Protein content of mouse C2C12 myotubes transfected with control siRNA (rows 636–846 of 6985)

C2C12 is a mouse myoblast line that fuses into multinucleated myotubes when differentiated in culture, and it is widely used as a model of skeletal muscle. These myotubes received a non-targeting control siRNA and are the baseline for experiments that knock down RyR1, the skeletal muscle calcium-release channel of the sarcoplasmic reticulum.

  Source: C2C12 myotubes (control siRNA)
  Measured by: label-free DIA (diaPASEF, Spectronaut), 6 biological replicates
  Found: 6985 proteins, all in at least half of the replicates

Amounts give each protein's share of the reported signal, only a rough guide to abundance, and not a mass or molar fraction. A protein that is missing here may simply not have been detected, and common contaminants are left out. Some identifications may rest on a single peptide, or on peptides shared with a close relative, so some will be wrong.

{"Gene": "Oxct1", "Protein": "Succinyl-CoA:3-ketoacid coenzyme A transferase 1, mitochondrial", "Share (ppm)": 350}
{"Gene": "Lima1", "Protein": "LIM domain and actin-binding protein 1", "Share (ppm)": 340}
{"Gene": "Ddx17", "Protein": "Probable ATP-dependent RNA helicase DDX17", "Share (ppm)": 340}
{"Gene": "Psmc6", "Protein": "26S proteasome regulatory subunit 10B", "Share (ppm)": 340}
{"Gene": "Rab2b", "Protein": "Ras-related protein Rab-2B", "Share (ppm)": 340}
{"Gene": "Tagln2", "Protein": "Transgelin-2", "Share (ppm)": 340}
{"Gene": "Ktn1", "Protein": "Kinectin", "Share (ppm)": 340}
{"Gene": "Qars1", "Protein": "Glutamine--tRNA ligase", "Share (ppm)": 340}
{"Gene": "Dars1", "Protein": "Aspartate--tRNA ligase, cytoplasmic", "Share (ppm)": 340}
{"Gene": "Gpd2", "Protein": "Glycerol-3-phosphate dehydrogenase, mitochondrial", "Share (ppm)": 340}
{"Gene": "Gstp1", "Protein": "Glutathione S-transferase P 1", "Share (ppm)": 340}
{"Gene": "Psmb4", "Protein": "Proteasome subunit beta type-4", "Share (ppm)": 340}
{"Gene": "Cct4", "Protein": "T-complex protein 1 subunit delta", "Share (ppm)": 340}
{"Gene": "Atp6v1b2", "Protein": "V-type proton ATPase subunit B, brain isoform", "Share (ppm)": 340}
{"Gene": "Itpr3", "Protein": "Inositol 1,4,5-trisphosphate-gated calcium channel ITPR3", "Share (ppm)": 340}
{"Gene": "Arpc4", "Protein": "Actin-related protein 2/3 complex subunit 4", "Share (ppm)": 340}
{"Gene": "Mogs", "Protein": "Mannosyl-oligosaccharide glucosidase", "Share (ppm)": 340}
{"Gene": "Wdr1", "Protein": "WD repeat-containing protein 1", "Share (ppm)": 330}
{"Gene": "Drg2", "Protein": "Developmentally-regulated GTP-binding protein 2", "Share (ppm)": 330}
{"Gene": "Fis1", "Protein": "Mitochondrial fission 1 protein", "Share (ppm)": 330}
{"Gene": "Ddx39a", "Protein": "ATP-dependent RNA helicase DDX39A", "Share (ppm)": 330}
{"Gene": "Hnrnpdl", "Protein": "Heterogeneous nuclear ribonucleoprotein D-like", "Share (ppm)": 330}
{"Gene": "Ube2n", "Protein": "Ubiquitin-conjugating enzyme E2 N", "Share (ppm)": 330}
{"Gene": "Lrp1", "Protein": "Prolow-density lipoprotein receptor-related protein 1", "Share (ppm)": 330}
{"Gene": "Col3a1", "Protein": "Collagen alpha-1(III) chain", "Share (ppm)": 330}
{"Gene": "Sf3b3", "Protein": "Splicing factor 3B subunit 3", "Share (ppm)": 330}
{"Gene": "Nup85", "Protein": "Nuclear pore complex protein Nup85", "Share (ppm)": 330}
{"Gene": "Csde1", "Protein": "Cold shock domain-containing protein E1", "Share (ppm)": 330}
{"Gene": "Copa", "Protein": "Coatomer subunit alpha", "Share (ppm)": 330}
{"Gene": "Taldo1", "Protein": "Transaldolase", "Share (ppm)": 330}
{"Gene": "Psmd11", "Protein": "26S proteasome non-ATPase regulatory subunit 11", "Share (ppm)": 320}
{"Gene": "Arhgef2", "Protein": "Rho guanine nucleotide exchange factor 2", "Share (ppm)": 320}
{"Gene": "Eif3f", "Protein": "Eukaryotic translation initiation factor 3 subunit F", "Share (ppm)": 320}
{"Gene": "Ppp2r1a", "Protein": "Serine/threonine-protein phosphatase 2A 65 kDa regulatory subunit A alpha isoform", "Share (ppm)": 320}
{"Gene": "Get3", "Protein": "ATPase GET3", "Share (ppm)": 320}
{"Gene": "Rap1a", "Protein": "Ras-related protein Rap-1A", "Share (ppm)": 320}
{"Gene": "Actg2", "Protein": "Actin, gamma-enteric smooth muscle", "Share (ppm)": 320}
{"Gene": "Tmed5", "Protein": "Transmembrane emp24 domain-containing protein 5", "Share (ppm)": 320}
{"Gene": "Eif4a3", "Protein": "Eukaryotic initiation factor 4A-III", "Share (ppm)": 320}
{"Gene": "Acad9", "Protein": "Complex I assembly factor ACAD9, mitochondrial", "Share (ppm)": 320}
{"Gene": "Mrps34", "Protein": "Small ribosomal subunit protein mS34", "Share (ppm)": 320}
{"Gene": "Rab5c", "Protein": "Ras-related protein Rab-5C", "Share (ppm)": 320}
{"Gene": "Upf1", "Protein": "Regulator of nonsense transcripts 1", "Share (ppm)": 320}
{"Gene": "Sumo3", "Protein": "Small ubiquitin-related modifier 3", "Share (ppm)": 320}
{"Gene": "Ppp1ca", "Protein": "Serine/threonine-protein phosphatase PP1-alpha catalytic subunit", "Share (ppm)": 320}
{"Gene": "Ndufs5", "Protein": "NADH dehydrogenase [ubiquinone] iron-sulfur protein 5", "Share (ppm)": 320}
{"Gene": "Dpysl3", "Protein": "Dihydropyrimidinase-related protein 3", "Share (ppm)": 320}
{"Gene": "Prpf8", "Protein": "Pre-mRNA-processing-splicing factor 8", "Share (ppm)": 320}
{"Gene": "Enpp4", "Protein": "Bis(5'-adenosyl)-triphosphatase enpp4", "Share (ppm)": 310}
{"Gene": "Anxa11", "Protein": "Annexin A11", "Share (ppm)": 310}
{"Gene": "Ubap2l", "Protein": "Ubiquitin-associated protein 2-like", "Share (ppm)": 310}
{"Gene": "Stim1", "Protein": "Stromal interaction molecule 1", "Share (ppm)": 310}
{"Gene": "Sgca", "Protein": "Alpha-sarcoglycan", "Share (ppm)": 310}
{"Gene": "Ptrh2", "Protein": "Peptidyl-tRNA hydrolase 2, mitochondrial", "Share (ppm)": 310}
{"Gene": "Ehbp1l1", "Protein": "EH domain-binding protein 1-like protein 1", "Share (ppm)": 310}
{"Gene": "Emd", "Protein": "Emerin", "Share (ppm)": 310}
{"Gene": "Bag6", "Protein": "Large proline-rich protein BAG6", "Share (ppm)": 310}
{"Gene": "Snrpf", "Protein": "Small nuclear ribonucleoprotein F", "Share (ppm)": 310}
{"Gene": "Hdgf", "Protein": "Hepatoma-derived growth factor", "Share (ppm)": 310}
{"Gene": "Stip1", "Protein": "Stress-induced-phosphoprotein 1", "Share (ppm)": 310}
{"Gene": "Ndufa5", "Protein": "NADH dehydrogenase [ubiquinone] 1 alpha subcomplex subunit 5", "Share (ppm)": 310}
{"Gene": "Gpt2", "Protein": "Alanine aminotransferase 2", "Share (ppm)": 300}
{"Gene": "Afg3l2", "Protein": "Mitochondrial inner membrane m-AAA protease component AFG3L2", "Share (ppm)": 300}
{"Gene": "Lrpap1", "Protein": "Alpha-2-macroglobulin receptor-associated protein", "Share (ppm)": 300}
{"Gene": "Hexa", "Protein": "Beta-hexosaminidase subunit alpha", "Share (ppm)": 300}
{"Gene": "Arpc5l", "Protein": "Actin-related protein 2/3 complex subunit 5-like protein", "Share (ppm)": 300}
{"Gene": "Bicd2", "Protein": "Protein bicaudal D homolog 2", "Share (ppm)": 300}
{"Gene": "Mtatp8", "Protein": "ATP synthase F(0) complex subunit 8", "Share (ppm)": 300}
{"Gene": "Bax", "Protein": "Apoptosis regulator BAX", "Share (ppm)": 300}
{"Gene": "Gal3st4", "Protein": "Galactose-3-O-sulfotransferase 4", "Share (ppm)": 300}
{"Gene": "Atp6v1a", "Protein": "V-type proton ATPase catalytic subunit A", "Share (ppm)": 300}
{"Gene": "Pigbos1", "Protein": "Pigb opposite strand 1", "Share (ppm)": 300}
{"Gene": "Caprin1", "Protein": "Caprin-1", "Share (ppm)": 300}
{"Gene": "Atad1", "Protein": "Outer mitochondrial transmembrane helix translocase", "Share (ppm)": 300}
{"Gene": "Etfdh", "Protein": "Electron transfer flavoprotein-ubiquinone oxidoreductase, mitochondrial", "Share (ppm)": 300}
{"Gene": "Rab2a", "Protein": "Ras-related protein Rab-2A", "Share (ppm)": 300}
{"Gene": "Slc29a1", "Protein": "Equilibrative nucleoside transporter 1", "Share (ppm)": 300}
{"Gene": "Psmd13", "Protein": "26S proteasome non-ATPase regulatory subunit 13", "Share (ppm)": 300}
{"Gene": "Ttc22", "Protein": "Tetratricopeptide repeat protein 22", "Share (ppm)": 300}
{"Gene": "Tom1", "Protein": "Target of Myb1 membrane trafficking protein", "Share (ppm)": 300}
{"Gene": "Rps29", "Protein": "Small ribosomal subunit protein uS14", "Share (ppm)": 300}
{"Gene": "Nudt21", "Protein": "Cleavage and polyadenylation specificity factor subunit 5", "Share (ppm)": 300}
{"Gene": "Ehd2", "Protein": "EH domain-containing protein 2", "Share (ppm)": 300}
{"Gene": "Jup", "Protein": "Junction plakoglobin", "Share (ppm)": 300}
{"Gene": "Kpna4", "Protein": "Importin subunit alpha-3", "Share (ppm)": 290}
{"Gene": "Srsf2", "Protein": "Serine/arginine-rich splicing factor 2", "Share (ppm)": 290}
{"Gene": "Rpl19", "Protein": "Large ribosomal subunit protein eL19", "Share (ppm)": 290}
{"Gene": "Fhl1", "Protein": "Four and a half LIM domains protein 1", "Share (ppm)": 290}
{"Gene": "Cald1", "Protein": "Caldesmon 1", "Share (ppm)": 290}
{"Gene": "Atp1b3", "Protein": "Sodium/potassium-transporting ATPase subunit beta-3", "Share (ppm)": 290}
{"Gene": "Sec61b", "Protein": "Protein transport protein Sec61 subunit beta", "Share (ppm)": 290}
{"Gene": "Galnt2", "Protein": "Polypeptide N-acetylgalactosaminyltransferase 2", "Share (ppm)": 290}
{"Gene": "Rpl21", "Protein": "Large ribosomal subunit protein eL21", "Share (ppm)": 290}
{"Gene": "Ndufb7", "Protein": "NADH dehydrogenase [ubiquinone] 1 beta subcomplex subunit 7", "Share (ppm)": 290}
{"Gene": "Ndufb8", "Protein": "NADH dehydrogenase [ubiquinone] 1 beta subcomplex subunit 8, mitochondrial", "Share (ppm)": 290}
{"Gene": "Atp5f1e", "Protein": "ATP synthase F(1) complex subunit epsilon, mitochondrial", "Share (ppm)": 290}
{"Gene": "Pygb", "Protein": "Glycogen phosphorylase, brain form", "Share (ppm)": 290}
{"Gene": "Chchd2", "Protein": "Coiled-coil-helix-coiled-coil-helix domain-containing protein 2", "Share (ppm)": 290}
{"Gene": "Map1b", "Protein": "Microtubule-associated protein 1B", "Share (ppm)": 290}
{"Gene": "Gsto1", "Protein": "Glutathione S-transferase omega-1", "Share (ppm)": 280}
{"Gene": "Plpbp", "Protein": "Pyridoxal phosphate homeostasis protein", "Share (ppm)": 280}
{"Gene": "Ctsl", "Protein": "Procathepsin L", "Share (ppm)": 280}
{"Gene": "Sgpl1", "Protein": "Sphingosine-1-phosphate lyase 1", "Share (ppm)": 280}
{"Gene": "Uggt1", "Protein": "UDP-glucose:glycoprotein glucosyltransferase 1", "Share (ppm)": 280}
{"Gene": "Cbx3", "Protein": "Cbx3 protein", "Share (ppm)": 280}
{"Gene": "Gpi", "Protein": "Glucose-6-phosphate isomerase", "Share (ppm)": 280}
{"Gene": "Map1lc3b", "Protein": "Microtubule-associated protein 1 light chain 3 beta", "Share (ppm)": 280}
{"Gene": "Tpd52l2", "Protein": "Tumor protein D54", "Share (ppm)": 280}
{"Gene": "Plxnb2", "Protein": "Plexin-B2", "Share (ppm)": 280}
{"Gene": "Tmod1", "Protein": "Tropomodulin-1", "Share (ppm)": 280}
{"Gene": "Eif4e", "Protein": "Eukaryotic translation initiation factor 4E", "Share (ppm)": 280}
{"Gene": "Naxe", "Protein": "NAD(P)H-hydrate epimerase", "Share (ppm)": 280}
{"Gene": "Tra2b", "Protein": "Transformer-2 protein homolog beta", "Share (ppm)": 280}
{"Gene": "Dazap1", "Protein": "DAZ-associated protein 1", "Share (ppm)": 280}
{"Gene": "Acsl1", "Protein": "Long-chain-fatty-acid--CoA ligase 1", "Share (ppm)": 280}
{"Gene": "Xirp1", "Protein": "Xin actin-binding repeat-containing protein 1", "Share (ppm)": 280}
{"Gene": "Rtcb", "Protein": "RNA-splicing ligase RtcB homolog", "Share (ppm)": 280}
{"Gene": "Pmpca", "Protein": "Mitochondrial-processing peptidase subunit alpha", "Share (ppm)": 280}
{"Gene": "Ndufa7", "Protein": "NADH dehydrogenase [ubiquinone] 1 alpha subcomplex subunit 7", "Share (ppm)": 280}
{"Gene": "Set", "Protein": "Protein SET", "Share (ppm)": 280}
{"Gene": "Hdlbp", "Protein": "Vigilin", "Share (ppm)": 280}
{"Gene": "Thop1", "Protein": "Thimet oligopeptidase", "Share (ppm)": 280}
{"Gene": "Rab3gap1", "Protein": "Rab3 GTPase-activating protein catalytic subunit", "Share (ppm)": 280}
{"Gene": "Gba1", "Protein": "Lysosomal acid glucosylceramidase", "Share (ppm)": 280}
{"Gene": "Prpf19", "Protein": "Pre-mRNA-processing factor 19", "Share (ppm)": 280}
{"Gene": "Mbnl1", "Protein": "Muscleblind-like protein 1", "Share (ppm)": 280}
{"Gene": "Psmc4", "Protein": "26S proteasome regulatory subunit 6B", "Share (ppm)": 280}
{"Gene": "Ephx1", "Protein": "Epoxide hydrolase 1", "Share (ppm)": 280}
{"Gene": "Cap2", "Protein": "Adenylyl cyclase-associated protein 2", "Share (ppm)": 280}
{"Gene": "Eprs1", "Protein": "Bifunctional glutamate/proline--tRNA ligase", "Share (ppm)": 280}
{"Gene": "Lars1", "Protein": "Leucine--tRNA ligase, cytoplasmic", "Share (ppm)": 280}
{"Gene": "Aga", "Protein": "N(4)-(beta-N-acetylglucosaminyl)-L-asparaginase", "Share (ppm)": 270}
{"Gene": "Matr3", "Protein": "Matrin-3", "Share (ppm)": 270}
{"Gene": "Hsph1", "Protein": "Heat shock protein 105 kDa", "Share (ppm)": 270}
{"Gene": "Arglu1", "Protein": "Arginine and glutamate-rich protein 1", "Share (ppm)": 270}
{"Gene": "Fasn", "Protein": "Fatty acid synthase", "Share (ppm)": 270}
{"Gene": "Aldh6a1", "Protein": "Methylmalonate-semialdehyde/malonate-semialdehyde dehydrogenase [acylating], mitochondrial", "Share (ppm)": 270}
{"Gene": "Cox6c", "Protein": "Cytochrome c oxidase subunit 6C", "Share (ppm)": 270}
{"Gene": "Cav1", "Protein": "Caveolin-1", "Share (ppm)": 270}
{"Gene": "Psmc2", "Protein": "26S proteasome regulatory subunit 7", "Share (ppm)": 270}
{"Gene": "Apool", "Protein": "MICOS complex subunit Mic27", "Share (ppm)": 270}
{"Gene": "Ipo5", "Protein": "Importin-5", "Share (ppm)": 270}
{"Gene": "Mgst3", "Protein": "Glutathione S-transferase 3, mitochondrial", "Share (ppm)": 270}
{"Gene": "Ddx21", "Protein": "Nucleolar RNA helicase 2", "Share (ppm)": 270}
{"Gene": "Arhgdia", "Protein": "Rho GDP-dissociation inhibitor 1", "Share (ppm)": 270}
{"Gene": "Acot1", "Protein": "Acyl-coenzyme A thioesterase 1", "Share (ppm)": 270}
{"Gene": "Psmd4", "Protein": "26S proteasome non-ATPase regulatory subunit 4", "Share (ppm)": 270}
{"Gene": "Nap1l4", "Protein": "Nucleosome assembly protein 1-like 4", "Share (ppm)": 270}
{"Gene": "Mrpl47", "Protein": "Large ribosomal subunit protein uL29m", "Share (ppm)": 270}
{"Gene": "Timm50", "Protein": "Mitochondrial import inner membrane translocase subunit TIM50", "Share (ppm)": 270}
{"Gene": "Cacna2d1", "Protein": "Voltage-dependent calcium channel subunit alpha-2/delta-1", "Share (ppm)": 270}
{"Gene": "Gnas", "Protein": "Guanine nucleotide-binding protein G(s) subunit alpha isoforms short", "Share (ppm)": 270}
{"Gene": "Pyurf", "Protein": "Protein preY, mitochondrial", "Share (ppm)": 270}
{"Gene": "Ndufs6", "Protein": "NADH dehydrogenase [ubiquinone] iron-sulfur protein 6, mitochondrial", "Share (ppm)": 270}
{"Gene": "Pycr1", "Protein": "Pyrroline-5-carboxylate reductase 1, mitochondrial", "Share (ppm)": 270}
{"Gene": "Lmo7", "Protein": "LIM domain only 7", "Share (ppm)": 270}
{"Gene": "Nomo1", "Protein": "BOS complex subunit NOMO1", "Share (ppm)": 270}
{"Gene": "Adgre5", "Protein": "Adhesion G protein-coupled receptor E5", "Share (ppm)": 270}
{"Gene": "Sec23a", "Protein": "Protein transport protein Sec23A", "Share (ppm)": 270}
{"Gene": "Pabpc4", "Protein": "Polyadenylate-binding protein", "Share (ppm)": 270}
{"Gene": "Gnb1", "Protein": "Guanine nucleotide-binding protein G(I)/G(S)/G(T) subunit beta-1", "Share (ppm)": 270}
{"Gene": "Timp2", "Protein": "Metalloproteinase inhibitor 2", "Share (ppm)": 270}
{"Gene": "Ftl1", "Protein": "Ferritin light chain 1", "Share (ppm)": 270}
{"Gene": "Prpf6", "Protein": "Pre-mRNA-processing factor 6", "Share (ppm)": 260}
{"Gene": "Vamp3", "Protein": "Vesicle-associated membrane protein 3", "Share (ppm)": 260}
{"Gene": "Gaa", "Protein": "Lysosomal alpha-glucosidase", "Share (ppm)": 260}
{"Gene": "Ywhab", "Protein": "14-3-3 protein beta/alpha", "Share (ppm)": 260}
{"Gene": "Pitrm1", "Protein": "Presequence protease, mitochondrial", "Share (ppm)": 260}
{"Gene": "Arf1", "Protein": "ADP-ribosylation factor 1", "Share (ppm)": 260}
{"Gene": "Snrpd2", "Protein": "Small nuclear ribonucleoprotein Sm D2", "Share (ppm)": 260}
{"Gene": "Copg1", "Protein": "Coatomer subunit gamma-1", "Share (ppm)": 260}
{"Gene": "Strap", "Protein": "Serine-threonine kinase receptor-associated protein", "Share (ppm)": 260}
{"Gene": "Kars1", "Protein": "Lysine--tRNA ligase", "Share (ppm)": 260}
{"Gene": "Purb", "Protein": "Transcriptional regulator protein Pur-beta", "Share (ppm)": 260}
{"Gene": "Ccdc47", "Protein": "PAT complex subunit CCDC47", "Share (ppm)": 260}
{"Gene": "Rabl3", "Protein": "Rab-like protein 3", "Share (ppm)": 260}
{"Gene": "Psmd1", "Protein": "26S proteasome non-ATPase regulatory subunit 1", "Share (ppm)": 260}
{"Gene": "Adipoq", "Protein": "Adiponectin", "Share (ppm)": 260}
{"Gene": "Copb2", "Protein": "Coatomer subunit beta'", "Share (ppm)": 260}
{"Gene": "Pck2", "Protein": "Phosphoenolpyruvate carboxykinase [GTP], mitochondrial", "Share (ppm)": 260}
{"Gene": "Sqstm1", "Protein": "Sequestosome-1", "Share (ppm)": 260}
{"Gene": "Clic1", "Protein": "Chloride intracellular channel protein 1", "Share (ppm)": 260}
{"Gene": "Tor1aip1", "Protein": "Torsin-1A-interacting protein 1", "Share (ppm)": 260}
{"Gene": "Nmt1", "Protein": "Glycylpeptide N-tetradecanoyltransferase 1", "Share (ppm)": 260}
{"Gene": "Apoo", "Protein": "MICOS complex subunit Mic26", "Share (ppm)": 260}
{"Gene": "Eif3b", "Protein": "Eukaryotic translation initiation factor 3 subunit B", "Share (ppm)": 260}
{"Gene": "Ndufv2", "Protein": "NADH dehydrogenase [ubiquinone] flavoprotein 2, mitochondrial", "Share (ppm)": 260}
{"Gene": "Spcs2", "Protein": "Signal peptidase complex subunit 2", "Share (ppm)": 260}
{"Gene": "Ssr4", "Protein": "Translocon-associated protein subunit delta", "Share (ppm)": 260}
{"Gene": "Lman1", "Protein": "Protein ERGIC-53", "Share (ppm)": 260}
{"Gene": "Myom1", "Protein": "Myomesin-1", "Share (ppm)": 260}
{"Gene": "Eif4g1", "Protein": "Eukaryotic translation initiation factor 4 gamma 1", "Share (ppm)": 250}
{"Gene": "Rbm14", "Protein": "RNA-binding protein 14", "Share (ppm)": 250}
{"Gene": "Nup205", "Protein": "Nucleoporin 205", "Share (ppm)": 250}
{"Gene": "Emc1", "Protein": "ER membrane protein complex subunit 1", "Share (ppm)": 250}
{"Gene": "Plgrkt", "Protein": "Plasminogen receptor (KT)", "Share (ppm)": 250}
{"Gene": "Basp1", "Protein": "Brain acid soluble protein 1", "Share (ppm)": 250}
{"Gene": "Tmem33", "Protein": "Transmembrane protein 33", "Share (ppm)": 250}
{"Gene": "Vps29", "Protein": "Vacuolar protein sorting-associated protein 29", "Share (ppm)": 250}
{"Gene": "H2ac21", "Protein": "Histone H2A type 2-B", "Share (ppm)": 250}
{"Gene": "Nfu1", "Protein": "NFU1 iron-sulfur cluster scaffold homolog, mitochondrial", "Share (ppm)": 250}
{"Gene": "Crat", "Protein": "Carnitine O-acetyltransferase", "Share (ppm)": 250}
{"Gene": "Pld3", "Protein": "5'-3' exonuclease PLD3", "Share (ppm)": 250}
{"Gene": "Ppid", "Protein": "Peptidyl-prolyl cis-trans isomerase D", "Share (ppm)": 250}
{"Gene": "Gdi2", "Protein": "Rab GDP dissociation inhibitor beta", "Share (ppm)": 250}
{"Gene": "Slc12a6", "Protein": "Solute carrier family 12 member 6", "Share (ppm)": 250}
{"Gene": "Tmco1", "Protein": "Calcium load-activated calcium channel", "Share (ppm)": 250}
{"Gene": "Jph2", "Protein": "Junctophilin-2", "Share (ppm)": 250}
{"Gene": "Dpp7", "Protein": "Dipeptidyl peptidase 2", "Share (ppm)": 250}
{"Gene": "Timm10", "Protein": "Mitochondrial import inner membrane translocase subunit Tim10", "Share (ppm)": 250}
{"Gene": "Ilf3", "Protein": "Interleukin enhancer-binding factor 3", "Share (ppm)": 250}